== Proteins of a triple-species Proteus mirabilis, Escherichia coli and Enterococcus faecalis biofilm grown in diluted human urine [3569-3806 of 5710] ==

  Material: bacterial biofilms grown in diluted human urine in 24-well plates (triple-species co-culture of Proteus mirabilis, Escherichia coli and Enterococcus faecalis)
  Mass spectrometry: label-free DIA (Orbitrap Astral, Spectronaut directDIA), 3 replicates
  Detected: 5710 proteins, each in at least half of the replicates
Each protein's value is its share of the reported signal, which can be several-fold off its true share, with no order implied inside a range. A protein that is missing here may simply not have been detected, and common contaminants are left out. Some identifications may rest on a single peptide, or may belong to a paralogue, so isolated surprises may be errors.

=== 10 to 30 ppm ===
Leucyl/phenylalanyl-tRNA--protein transferase (aat) from Proteus mirabilis; Cation/acetate symporter ActP (actP) from Escherichia coli; Bifunctional polymyxin resistance protein ArnA (arnA) from Escherichia coli; Probable 4-deoxy-4-formamido-L-arabinose-phosphoundecaprenol deformylase ArnD (arnD) from Proteus mirabilis; Iron-sulfur cluster assembly protein CyaY (cyaY) from Escherichia coli; Diaminopimelate epimerase (dapF) from Proteus mirabilis; Dihydromonapterin reductase (folM) from Escherichia coli; Iron-binding protein IscA (iscA) from Proteus mirabilis; Lipoyl synthase (lipA) from Proteus mirabilis; Lipoate-protein ligase A (lplA) from Escherichia coli; Multidrug resistance protein MdtF (mdtF) from Escherichia coli; Molybdenum cofactor guanylyltransferase (mobA) from Escherichia coli; UPF0283 membrane protein PMI1371 (PMI1371) from Proteus mirabilis; Regulatory ATPase RavA (ravA) from Escherichia coli; DNA replication and repair protein RecF (recF) from Enterococcus faecalis; Urease subunit beta (ureB) from Proteus mirabilis; FKBP-type peptidyl-prolyl cis-trans isomerase (WP_000004655.1).
DUF2526 family protein YdcY (WP_000018633.1); LutB/LldF family L-lactate oxidation iron-sulfur protein (WP_000023919.1); lipoyl synthase (WP_000042632.1); WP_000042801.1; ADP compounds hydrolase NudE (WP_000045736.1); protein translocase subunit SecF (WP_000046637.1); 30S ribosomal protein S12 methylthiotransferase RimO (WP_000049378.1); metalloprotease TldD (WP_000055909.1); WP_000057086.1; glutamate synthase subunit GltD (WP_000081652.1); glutathione ABC transporter substrate-binding protein GsiB (WP_000090180.1); 3-ketoacyl-ACP reductase FabG2 (WP_000091661.1); multifunctional transcriptional regulator/nicotinamide-nucleotide adenylyltransferase/ribosylnicotinamide kinase NadR (WP_000093813.1); pyridoxine 4-dehydrogenase (WP_000097806.1); molybdate ABC transporter substrate-binding protein (WP_000113014.1); DNA polymerase III subunit gamma/tau (WP_000122015.1); two-component system response regulator KdpE (WP_000186082.1).
Cys-tRNA(Pro)/Cys-tRNA(Cys) deacylase YbaK (WP_000186633.1); cellulose biosynthesis protein BcsG (WP_000191567.1); HTH-type transcriptional regulator RutR (WP_000191701.1); citrate lyase subunit alpha (WP_000192238.1); zinc-binding GTPase YeiR (WP_000198833.1); tryptophan synthase subunit beta (WP_000209513.1); monooxygenase (WP_000212649.1); colibactin hybrid non-ribosomal peptide synthetase/type I polyketide synthase ClbK (WP_000222467.1); arabinose-proton symporter AraE (WP_000256426.1); N-acetylglucosamine-6-phosphate deacetylase (WP_000271154.1); xylulokinase (WP_000275346.1); bifunctional GTP diphosphokinase/guanosine-3',5'-bis pyrophosphate 3'-pyrophosphohydrolase (WP_000280473.1); gluconate 5-dehydrogenase (WP_000345753.1); Bax inhibitor-1/YccA family protein (WP_000373624.1); head decoration protein (WP_000380877.1); 5-dehydro-4-deoxy-D-glucuronate isomerase (WP_000383248.1); amino acid permease (WP_000401593.1).
murein transglycosylase (WP_000409429.1); DNA-binding transcriptional repressor DeoR (WP_000450121.1); ribosomal protein S5-alanine N-acetyltransferase (WP_000468182.1); divergent polysaccharide deacetylase family protein (WP_000483824.1); nickel ABC transporter substrate-binding protein (WP_000493122.1); iron uptake transporter permease EfeU (WP_000497928.1); ParB N-terminal domain-containing protein (WP_000502870.1); lysine-specific permease (WP_000534384.1); YbaL family putative K(+) efflux transporter (WP_000546254.1); YfcL family protein (WP_000559761.1); 1-(5-phosphoribosyl)-5-[(5-phosphoribosylamino)methylideneamino]imidazole-4-carboxamide isomerase (WP_000586497.1); ATP-dependent endonuclease (WP_000599826.1); dTDP-4-amino-4,6-dideoxygalactose transaminase (WP_000612049.1); proofreading thioesterase EntH (WP_000637953.1); DNA-binding transcriptional regulator CytR (WP_000644904.1); acetyl-CoA C-acetyltransferase (WP_000656011.1); inosine/guanosine kinase (WP_000671574.1).
hypoxanthine phosphoribosyltransferase (WP_000683335.1); RpiB/LacA/LacB family sugar-phosphate isomerase (WP_000684812.1); alpha2-macroglobulin (WP_000736376.1); thiamine-phosphate kinase (WP_000742109.1); 16S rRNA (guanine(966)-N(2))-methyltransferase (WP_000743193.1); macrolide transporter subunit MacA (WP_000746478.1); 23S rRNA (pseudouridine(1915)-N(3))-methyltransferase RlmH (WP_000776104.1); HTH-type transcriptional regulator CysB (WP_000776253.1); periplasmic nitrate reductase subunit alpha (WP_000778067.1); DUF1454 family protein (WP_000802217.1); glucitol operon DNA-binding transcriptional repressor SrlR (WP_000804544.1); 16S rRNA (cytidine(1402)-2'-O)-methyltransferase (WP_000809265.1); 5'-deoxynucleotidase (WP_000813854.1); TonB family protein (WP_000830178.1); DUF1249 family protein (WP_000833393.1); peroxide/acid resistance protein YodD (WP_000844800.1); C4-dicarboxylate transporter DctC (WP_000858214.1).
50S ribosomal protein L36 (WP_000868187.1); putative aminohydrolase SsnA (WP_000906282.1); NADH-quinone oxidoreductase subunit M (WP_000926460.1); tRNA (uridine(34)/cytosine(34)/5-carboxymethylaminomethyluridine(34)-2'-O)-methyltransferase TrmL (WP_000932347.1); hemolysin family protein (WP_000935036.1); phospho-N-acetylmuramoyl-pentapeptide-transferase (WP_000964134.1); 1-acylglycerol-3-phosphate O-acyltransferase (WP_000965712.1); MFS transporter (WP_001001001.1); branched chain amino acid ABC transporter substrate-binding protein LivJ (WP_001021996.1); cysteine/glutathione ABC transporter permease/ATP-binding protein CydD (WP_001043561.1); ribonuclease III (WP_001068343.1); phosphogluconate dehydratase (WP_001069461.1); YbgA family protein (WP_001075782.1); imidazole glycerol phosphate synthase subunit HisH (WP_001103560.1); RnfH family protein (WP_001117834.1); cell division protein YtfB (WP_001119474.1); exopolyphosphatase (WP_001121363.1).
formaldehyde-responsive transcriptional repressor FrmR (WP_001141271.1); protein YaiA (WP_001142439.1); respiratory nitrate reductase subunit gamma (WP_001160110.1); trehalose operon repressor TreR (WP_001181324.1); dipeptide ABC transporter ATP-binding protein (WP_001196477.1); cysteine desulfuration protein SufE (WP_001196522.1); 2-C-methyl-D-erythritol 2,4-cyclodiphosphate synthase (WP_001219237.1); cell-envelope stress modulator CpxP (WP_001223800.1); endonuclease/exonuclease/phosphatase family protein (WP_001230983.1); two-component system sensor histidine kinase EnvZ (WP_001253708.1); signal peptide peptidase SppA (WP_001259835.1); tRNA (adenosine(37)-N6)-threonylcarbamoyltransferase complex transferase subunit TsaD (WP_001264377.1); AroM family protein (WP_001276402.1); cob(I)yrinic acid a,c-diamide adenosyltransferase (WP_001278906.1); 5'/3'-nucleotidase SurE (WP_001295182.1); YebV family protein (WP_001295499.1); flap endonuclease Xni (WP_001296330.1).
glycine betaine/L-proline transporter ProP (WP_001296659.1); chorismate synthase (WP_001297933.1); ribose-phosphate diphosphokinase (WP_001298109.1); transcriptional regulator TyrR (WP_001304406.1); deaminated glutathione amidase (WP_001304807.1); lipopolysaccharide core heptose(I) kinase RfaP (WP_001304977.1); lytic murein transglycosylase B (WP_001305264.1); DnaA inactivator Hda (WP_001307333.1); TerC family protein (WP_001327390.1); polysaccharide biosynthesis/export family protein (WP_001327874.1); thiol:disulfide interchange protein DsbG (WP_001339332.1); AsmA family protein (WP_001443179.1); DNA helicase IV (WP_001443200.1); energy-coupled thiamine transporter ThiT (WP_002354998.1); PucR family transcriptional regulator (WP_002355248.1); NCS2 family permease (WP_002355943.1); WP_002356632.1.
undecaprenyl-diphosphate phosphatase (WP_002356708.1); DUF6056 family protein (WP_002356931.1); signal peptidase II (WP_002357407.1); ABC transporter permease (WP_002357458.1); helix-turn-helix domain-containing protein (WP_002357542.1); molybdate ABC transporter substrate-binding protein (WP_002357711.1); sugar ABC transporter permease (WP_002357775.1); DUF4097 family beta strand repeat-containing protein (WP_002358757.1); YlbF family regulator (WP_002359008.1); DegV family protein (WP_002359214.1); PTS sugar transporter subunit IIC (WP_002363934.1); histidine phosphatase family protein (WP_002365042.1); LysR family transcriptional regulator (WP_002365269.1); tRNA epoxyqueuosine(34) reductase QueG (WP_002365666.1); cupin domain-containing protein (WP_002381091.1); TetR/AcrR family transcriptional regulator (WP_002381263.1); ABC-F type ribosomal protection protein Lsa(A) (WP_002398829.1).
WP_002413278.1; WP_002413765.1; fimbrial protein (WP_004243224.1); asparaginase (WP_004243262.1); PfkB family carbohydrate kinase (WP_004243297.1); helix-turn-helix transcriptional regulator (WP_004243309.1); phosphoribosylglycinamide formyltransferase (WP_004243435.1); CoA pyrophosphatase (WP_004243472.1); PTS ascorbate transporter subunit IIC (WP_004243721.1); tRNA pseudouridine(38-40) synthase TruA (WP_004243736.1); sulfate transporter CysZ (WP_004243796.1); NO-inducible flavohemoprotein (WP_004243863.1); DJ-1/PfpI family protein (WP_004244223.1); colicin uptake protein TolR (WP_004244435.1); molybdate ABC transporter substrate-binding protein (WP_004244452.1); type VI secretion system membrane subunit TssM (WP_004244610.1); DUF2169 domain-containing protein (WP_004244631.1).
(Na+)-NQR maturation NqrM (WP_004244797.1); 2-amino-4-hydroxy-6-hydroxymethyldihydropteridine diphosphokinase (WP_004245001.1); hydrogenase 2 operon protein HybA (WP_004245184.1); DoxX family protein (WP_004245241.1); NADPH-dependent 2,4-dienoyl-CoA reductase (WP_004245242.1); hydrogenase maturation nickel metallochaperone HypA (WP_004245415.1); hypothetical protein (WP_004245434.1); Rho-binding antiterminator (WP_004245453.1); thiamine ABC transporter ATP-binding protein ThiQ (WP_004245527.1); TerC/Alx family metal homeostasis membrane protein (WP_004245605.1); NADH-quinone oxidoreductase subunit B family protein (WP_004245686.1); Na+/H+ antiporter (WP_004246134.1); phospholipase A (WP_004246319.1); MurR/RpiR family transcriptional regulator (WP_004246688.1); DUF799 domain-containing protein (WP_004246797.1); guanylate kinase (WP_004246821.1); inner membrane protein YhjD (WP_004246850.1).
molybdopterin-guanine dinucleotide biosynthesis protein MobB (WP_004246857.1); molybdenum cofactor guanylyltransferase MobA (WP_004246859.1); MBL fold metallo-hydrolase (WP_004247385.1); esterase FrsA (WP_004247395.1); amino acid permease (WP_004248300.1); MarR family transcriptional regulator (WP_004248417.1); tagatose-bisphosphate aldolase subunit KbaZ (WP_004248615.1); glycerol-3-phosphate dehydrogenase subunit GlpB (WP_004248872.1); RNA polymerase factor sigma-54 (WP_004248917.1); lipid asymmetry maintenance ABC transporter permease subunit MlaE (WP_004248921.1); LacI family DNA-binding transcriptional regulator (WP_004249055.1); phosphoenolpyruvate--protein phosphotransferase (WP_004249490.1); helix-turn-helix domain-containing protein (WP_004249771.1); MetQ/NlpA family ABC transporter substrate-binding protein (WP_004249852.1); WP_004249936.1; (Fe-S)-binding protein (WP_004250412.1); type II toxin-antitoxin system RelE/ParE family toxin (WP_004252213.1).
WP_012367517.1; WP_012367610.1; phage minor tail protein L (WP_012367643.1); arginine ABC transporter permease ArtM (WP_012367697.1); WP_012367726.1; WP_012367764.1; WP_012367921.1; TetR/AcrR family transcriptional regulator (WP_012367925.1); LysR family transcriptional regulator (WP_012367946.1); DNA replication terminus site-binding protein (WP_012367947.1); WP_012368039.1; WP_012368181.1; 5-formyltetrahydrofolate cyclo-ligase (WP_012368219.1); pyruvate dehydrogenase complex transcriptional repressor PdhR (WP_012368227.1); cell division protein FtsQ (WP_012368234.1); acetyltransferase (WP_012368288.1); Fic family protein (WP_012368289.1).
WP_012368342.1; WP_012368348.1; hypothetical protein (WP_012368476.1); WP_012368484.1; WP_012368604.1; WP_012368626.1; WP_012368645.1; hypothetical protein (WP_012368704.1); hypothetical protein (WP_012368753.1); PTS transporter subunit EIIC (WP_012368783.1); WP_012368808.1; WP_012368811.1; WP_012368833.1; MobP1 family relaxase (WP_012368899.1); WP_014524972.1; WP_232504903.1; DNA gyrase inhibitor YacG (yacG) from Proteus mirabilis.